## Homo sapiens CFAP206 Cilia- and flagella-associated protein 206

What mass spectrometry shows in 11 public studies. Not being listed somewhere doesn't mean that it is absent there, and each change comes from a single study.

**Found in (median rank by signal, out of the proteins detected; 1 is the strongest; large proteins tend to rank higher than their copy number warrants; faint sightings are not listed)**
- sperm [#1400 of 4000 (7 studies, 790 to 2900)]
- nasal epithelium ALI culture [#2000 of 4300 (1 study)]
- nasal epithelium ALI culture (Homo sapiens with Severe acute respiratory syndrome coronavirus 2) [#2100 of 4300 (1 study)]
- bronchoalveolar lavage fluid [#2800 of 4600 (1 study)]

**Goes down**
- nsp15 K290A EndoU mutant vs wild-type SARS-CoV-2 (72 h) — human stem cell-derived lung alveolar type II epithelial cells — 1.9× (n=3)

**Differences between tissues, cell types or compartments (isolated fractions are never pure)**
- FOXJ1-positive vs FOXJ1-negative epithelium — laser-microdissected epithelial cells from human fallopian tube lesions and high-grade serous carcinoma — 1.6× higher (n=25)